Title: Mus musculus Tgm5 – Protein-glutamine gamma-glutamyltransferase 5

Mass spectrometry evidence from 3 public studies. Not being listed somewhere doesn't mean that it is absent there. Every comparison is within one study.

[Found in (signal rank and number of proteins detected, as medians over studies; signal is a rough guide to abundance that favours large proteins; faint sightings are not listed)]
skin	#1300 of 2600 (1 study)
saliva	#1600 of 2700 (1 study)

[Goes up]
14-week-old vs 4-week-old females — paw skin (dermis and epidermis) of C57BL/6J mice — 1.8× (n=4)